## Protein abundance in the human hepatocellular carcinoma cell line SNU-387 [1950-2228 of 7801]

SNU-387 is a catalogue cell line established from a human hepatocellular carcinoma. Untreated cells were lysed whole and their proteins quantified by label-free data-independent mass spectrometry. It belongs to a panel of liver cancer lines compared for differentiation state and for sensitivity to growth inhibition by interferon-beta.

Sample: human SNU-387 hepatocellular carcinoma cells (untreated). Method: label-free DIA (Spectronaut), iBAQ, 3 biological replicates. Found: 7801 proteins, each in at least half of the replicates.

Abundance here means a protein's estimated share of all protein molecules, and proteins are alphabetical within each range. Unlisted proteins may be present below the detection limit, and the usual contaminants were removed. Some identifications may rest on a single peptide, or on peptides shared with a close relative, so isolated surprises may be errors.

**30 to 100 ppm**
gene	name
ABCD3	ATP-binding cassette sub-family D member 3
ACSL1	Long-chain-fatty-acid--CoA ligase 1
ACSL5	Long-chain-fatty-acid--CoA ligase 5
AFG2A	ATPase family gene 2 protein homolog A
ATP5MK	ATP synthase F(0) complex subunit k, mitochondrial
BACC1	BPTF-associated chromatin complex component 1
BCL10	B-cell lymphoma/leukemia 10
BLMH	Bleomycin hydrolase
CASP8	Caspase-8
CETN2	Centrin-2
CMTM6	CKLF-like MARVEL transmembrane domain-containing protein 6
CMTM7	CKLF-like MARVEL transmembrane domain-containing protein 7
COMMD5	COMM domain-containing protein 5
COPS3	COP9 signalosome complex subunit 3
CTNNBL1	Beta-catenin-like protein 1
DDX23	Probable ATP-dependent RNA helicase DDX23
EMG1	Ribosomal RNA small subunit methyltransferase NEP1
FXR1	RNA-binding protein FXR1
GLRX5	Glutaredoxin-related protein 5, mitochondrial
GNA13	Guanine nucleotide-binding protein subunit alpha-13
KPNA1	Importin subunit alpha-5
MAP2K1	Dual specificity mitogen-activated protein kinase kinase 1
MRPL49	Large ribosomal subunit protein mL49
MRPL9	Large ribosomal subunit protein bL9m
NAA15	N-alpha-acetyltransferase 15, NatA auxiliary subunit
NELFE	Negative elongation factor E
NMI	N-myc-interactor
NOL7	U3 small nucleolar RNA-associated protein NOL7
NPLOC4	Nuclear protein localization protein 4 homolog
NRM	Nurim
NT5DC1	5'-nucleotidase domain-containing protein 1
NUP54	Nucleoporin p54
PIN4	Peptidyl-prolyl cis-trans isomerase NIMA-interacting 4
PIP4K2A	Phosphatidylinositol 5-phosphate 4-kinase type-2 alpha
PPFIA1	Liprin-alpha-1
PRTFDC1	Phosphoribosyltransferase domain-containing protein 1
RAB35	Ras-related protein Rab-35
RBM17	Splicing factor 45
SAMM50	Sorting and assembly machinery component 50 homolog
SCAMP1	Secretory carrier-associated membrane protein 1
SLC25A10	Mitochondrial dicarboxylate carrier
SNRPC	U1 small nuclear ribonucleoprotein C
SPPL2C	Signal peptide peptidase-like 2C
STAM	Signal transducing adapter molecule 1
TJP1	Tight junction protein 1
TMUB1	Transmembrane and ubiquitin-like domain-containing protein 1
TNKS1BP1	182 kDa tankyrase-1-binding protein
TOM1	Target of Myb1 membrane trafficking protein
TOMM20	Mitochondrial import receptor subunit TOM20 homolog
TRIP6	Thyroid receptor-interacting protein 6
TYMS	Thymidylate synthase
UBA3	NEDD8-activating enzyme E1 catalytic subunit

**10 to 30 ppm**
gene name	name
AACS	Acetoacetyl-CoA synthetase
ABHD11	sn-1-specific diacylglycerol lipase ABHD11
ABLIM1	Actin-binding LIM protein 1
ACADSB	Short/branched chain specific acyl-CoA dehydrogenase, mitochondrial
ACIN1	Apoptotic chromatin condensation inducer in the nucleus
ACOT8	Acyl-coenzyme A thioesterase 8
ACSS2	Acetyl-coenzyme A synthetase, cytoplasmic
ADK	Adenosine kinase
AFDN	Afadin
AHCYL2	Adenosylhomocysteinase 3
AK5	Adenylate kinase isoenzyme 5
AK6	Adenylate kinase isoenzyme 6
ALAD	Delta-aminolevulinic acid dehydratase
ANLN	Anillin
AP1B1	AP-1 complex subunit beta-1
APOOL	MICOS complex subunit MIC27
ARFGAP2	ADP-ribosylation factor GTPase-activating protein 2
ARL6IP6	ADP-ribosylation factor-like protein 6-interacting protein 6
ASAH1	Acid ceramidase
ATP2B4	Plasma membrane calcium-transporting ATPase 4
ATP5PF	ATP synthase peripheral stalk subunit F6, mitochondrial
ATP6V1B1	V-type proton ATPase subunit B, kidney isoform
B4GAT1	Beta-1,4-glucuronyltransferase 1
BNIP1	Vesicle transport protein SEC20
BRIX1	Ribosome biogenesis protein BRX1 homolog
BROX	BRO1 domain-containing protein BROX
C11orf68	UPF0696 protein C11orf68
CAB39	Calcium-binding protein 39
CARM1	Histone-arginine methyltransferase CARM1
CCDC22	Coiled-coil domain-containing protein 22
CCDC9	Coiled-coil domain-containing protein 9
CCN2	CCN family member 2
CDC42EP4	Cdc42 effector protein 4
CELF1	CUGBP Elav-like family member 1
CHERP	Calcium homeostasis endoplasmic reticulum protein
CHMP1B	Charged multivesicular body protein 1b
CHMP6	Charged multivesicular body protein 6
CLIP1	CAP-Gly domain-containing linker protein 1
CLPB	Mitochondrial disaggregase
CLPP	ATP-dependent Clp protease proteolytic subunit, mitochondrial
COA3	Cytochrome c oxidase assembly factor 3 homolog, mitochondrial
COL6A1	Collagen alpha-1(VI) chain
COMT	Catechol O-methyltransferase
COPS7A	COP9 signalosome complex subunit 7a
CPOX	Oxygen-dependent coproporphyrinogen-III oxidase, mitochondrial
CRAT	Carnitine O-acetyltransferase
CSNK2A2	Casein kinase II subunit alpha'
CTBP2	C-terminal-binding protein 2
CTSC	Dipeptidyl peptidase 1
CTSL	Procathepsin L
DAP3	Small ribosomal subunit protein mS29
DCTN5	Dynactin subunit 5
DDI2	Protein DDI1 homolog 2
DDX27	Probable ATP-dependent RNA helicase DDX27
DERL1	Derlin-1
DHCR24	Delta(24)-sterol reductase
DHRS4	Dehydrogenase/reductase SDR family member 4
DLG1	Disks large homolog 1
DNAJA2	DnaJ homolog subfamily A member 2
DNAJB4	DnaJ homolog subfamily B member 4
DNAJC10	DnaJ homolog subfamily C member 10
DNPH1	5-hydroxymethyl-dUMP N-hydrolase
DPYD	Dihydropyrimidine dehydrogenase [NADP(+)]
DPYSL4	Dihydropyrimidinase-related protein 4
DTD1	D-aminoacyl-tRNA deacylase 1
DYNLL2	Dynein light chain 2, cytoplasmic
EDC4	Enhancer of mRNA-decapping protein 4
EFEMP1	EGF-containing fibulin-like extracellular matrix protein 1
EGFR	Epidermal growth factor receptor
EIF2B1	Translation initiation factor eIF2B subunit alpha
EIF2B3	Translation initiation factor eIF2B subunit gamma
EIF2B5	Translation initiation factor eIF2B subunit epsilon
EMC4	ER membrane protein complex subunit 4
EMC6	ER membrane protein complex subunit 6
EPHA2	Ephrin type-A receptor 2
EPS15	Epidermal growth factor receptor substrate 15
EPS8L2	Epidermal growth factor receptor kinase substrate 8-like protein 2
EXOC7	Exocyst complex component 7
EXOSC6	Exosome complex component MTR3
FADS2	Acyl-CoA 6-desaturase
FUT8	Alpha-(1,6)-fucosyltransferase
GADD45GIP1	Large ribosomal subunit protein mL64
GALE	UDP-glucose 4-epimerase
GCDH	Glutaryl-CoA dehydrogenase, mitochondrial
GFUS	GDP-L-fucose synthase
GNL3	Guanine nucleotide-binding protein-like 3
GNPNAT1	Glucosamine 6-phosphate N-acetyltransferase
GOLGA5	Golgin subfamily A member 5
GOLPH3	Golgi phosphoprotein 3
GPX4	Phospholipid hydroperoxide glutathione peroxidase GPX4
GUK1	Guanylate kinase
HAGH	Hydroxyacylglutathione hydrolase, mitochondrial
HCCS	Holocytochrome c-type synthase
HEXIM1	Protein HEXIM1
HIGD1A	HIG1 domain family member 1A, mitochondrial
HMGCS1	Hydroxymethylglutaryl-CoA synthase, cytoplasmic
HMOX1	Heme oxygenase 1
HSPBP1	Hsp70-binding protein 1
IDE	Insulin-degrading enzyme
IDH3G	Isocitrate dehydrogenase [NAD] subunit gamma, mitochondrial
IFITM3	Interferon-induced transmembrane protein 3
IGF2BP1	Insulin-like growth factor 2 mRNA-binding protein 1
IGF2R	Cation-independent mannose-6-phosphate receptor
IRGQ	Immunity-related GTPase family Q protein
JUP	Junction plakoglobin
KDM2A	Lysine-specific demethylase 2A
KDSR	3-ketodihydrosphingosine reductase
KIRREL1	Kin of IRRE-like protein 1
LUZP1	Leucine zipper protein 1
MAPRE2	Microtubule-associated protein RP/EB family member 2
MAT1A	S-adenosylmethionine synthase isoform type-1
MBOAT7	Membrane-bound acylglycerophosphatidylinositol O-acyltransferase MBOAT7
MCCC2	Methylcrotonoyl-CoA carboxylase beta chain, mitochondrial
MEA1	Male-enhanced antigen 1
METTL26	Methyltransferase-like 26
MGAT1	Alpha-1,3-mannosyl-glycoprotein 2-beta-N-acetylglucosaminyltransferase
MOV10	Helicase MOV-10
MRI1	Methylthioribose-1-phosphate isomerase
MRPL22	Large ribosomal subunit protein uL22m
MRPL37	Large ribosomal subunit protein mL37
MRPL38	Large ribosomal subunit protein mL38
MRPL45	Large ribosomal subunit protein mL45
MRPS16	Small ribosomal subunit protein bS16m
MTREX	Exosome RNA helicase MTR4
MYL9	Myosin regulatory light polypeptide 9
NCBP1	Nuclear cap-binding protein subunit 1
NCOA5	Nuclear receptor coactivator 5
NDRG3	Protein NDRG3
NDUFAB1	Acyl carrier protein, mitochondrial
NDUFB1	NADH dehydrogenase [ubiquinone] 1 beta subcomplex subunit 1
NDUFB8	NADH dehydrogenase [ubiquinone] 1 beta subcomplex subunit 8, mitochondrial
NDUFS4	NADH dehydrogenase [ubiquinone] iron-sulfur protein 4, mitochondrial
NIF3L1	NIF3-like protein 1
NIPSNAP1	Protein NipSnap homolog 1
NIPSNAP2	Protein NipSnap homolog 2
NME7	Nucleoside diphosphate kinase homolog 7
NQO2	Ribosyldihydronicotinamide dehydrogenase [quinone]
NUDCD3	NudC domain-containing protein 3
NUMB	Protein numb homolog
OPA1	Dynamin-like GTPase OPA1, mitochondrial
ORMDL2	ORM1-like protein 2
OSBP	Oxysterol-binding protein 1
OSBPL3	Oxysterol-binding protein-related protein 3
OXCT1	Succinyl-CoA:3-ketoacid coenzyme A transferase 1, mitochondrial
PALS2	Protein PALS2
PCYT2	Ethanolamine-phosphate cytidylyltransferase
PEX14	Peroxisomal membrane protein PEX14
PFAS	Phosphoribosylformylglycinamidine synthase
PI4K2A	Phosphatidylinositol 4-kinase type 2-alpha
PITHD1	PITH domain-containing protein 1
PLAA	Phospholipase A-2-activating protein
PLD3	5'-3' exonuclease PLD3
PMPCB	Mitochondrial-processing peptidase subunit beta
PNP	Purine nucleoside phosphorylase
POLD2	DNA polymerase delta subunit 2
POLR1C	DNA-directed RNA polymerases I and III subunit RPAC1
POLR2B	DNA-directed RNA polymerase II subunit RPB2
POLR2H	DNA-directed RNA polymerases I, II, and III subunit RPABC3
POMK	Protein O-mannose kinase
PPHLN1	Periphilin-1
PPID	Peptidyl-prolyl cis-trans isomerase D
PPP1R8	Nuclear inhibitor of protein phosphatase 1
PPP2R5C	Serine/threonine-protein phosphatase 2A 56 kDa regulatory subunit gamma isoform
PPP6R3	Serine/threonine-protein phosphatase 6 regulatory subunit 3
PRKAA1	5'-AMP-activated protein kinase catalytic subunit alpha-1
PROCR	Endothelial protein C receptor
PRPF3	U4/U6 small nuclear ribonucleoprotein Prp3
PRPF31	U4/U6 small nuclear ribonucleoprotein Prp31
PRPF4	U4/U6 small nuclear ribonucleoprotein Prp4
PTRHD1	Putative peptidyl-tRNA hydrolase PTRHD1
RAB3D	Ras-related protein Rab-3D
RABL3	Rab-like protein 3
RANBP3	Ran-binding protein 3
RBM22	Pre-mRNA-splicing factor RBM22
RBM25	RNA-binding protein 25
RCN2	Reticulocalbin-2
RFC2	Replication factor C subunit 2
RMDN3	Regulator of microtubule dynamics protein 3
RNASEH2A	Ribonuclease H2 subunit A
RNF181	E3 ubiquitin-protein ligase RNF181
RO60	RNA-binding protein RO60
S100A16	Protein S100-A16
SAFB	Scaffold attachment factor B1
SAMHD1	Deoxynucleoside triphosphate triphosphohydrolase SAMHD1
SART1	U4/U6.U5 tri-snRNP-associated protein 1
SCARB2	Lysosome membrane protein 2
SEC61A2	Protein transport protein Sec61 subunit alpha isoform 2
SHC1	SHC-transforming protein 1
SLC16A3	Monocarboxylate transporter 4
SLC30A7	Zinc transporter 7
SMARCA5	SWI/SNF-related matrix-associated actin-dependent regulator of chromatin subfamily A member 5
SNX4	Sorting nexin-4
SON	Protein SON
SORD	Sorbitol dehydrogenase
STAM2	Signal transducing adapter molecule 2
STEAP3	Metalloreductase STEAP3
STXBP2	Syntaxin-binding protein 2
STXBP3	Syntaxin-binding protein 3
TAGLN	Transgelin
TIMM50	Mitochondrial import inner membrane translocase subunit TIM50
TK1	Thymidine kinase, cytosolic
TMBIM1	Protein lifeguard 3
TMEM165	Putative divalent cation/proton antiporter TMEM165
TMEM256	Transmembrane protein 256
TMX3	Protein disulfide-isomerase TMX3
TOP2A	DNA topoisomerase 2-alpha
TRIM16	Tripartite motif-containing protein 16
TRIP10	Cdc42-interacting protein 4
TRMT10C	tRNA methyltransferase 10 homolog C
UBA6	Ubiquitin-like modifier-activating enzyme 6
UBAC2	Ubiquitin-associated domain-containing protein 2
UBE2G2	Ubiquitin-conjugating enzyme E2 G2
UBE2R2	Ubiquitin-conjugating enzyme E2 R2
UBXN6	UBX domain-containing protein 6
UQCC2	Ubiquinol-cytochrome c reductase complex assembly factor 2
UQCR10	Cytochrome b-c1 complex subunit 9
USP9X	Ubiquitin carboxyl-terminal hydrolase 9X
UTRN	Utrophin
VAMP8	Vesicle-associated membrane protein 8
VTI1B	Vesicle transport through interaction with t-SNAREs homolog 1B
WASL	Actin nucleation-promoting factor WASL
WDR18	WD repeat-containing protein 18
WIPF2	WAS/WASL-interacting protein family member 2
ZC3H15	Zinc finger CCCH domain-containing protein 15
ZMPSTE24	CAAX prenyl protease 1 homolog
ZNF444	Zinc finger protein 444
ZRANB2	Zinc finger Ran-binding domain-containing protein 2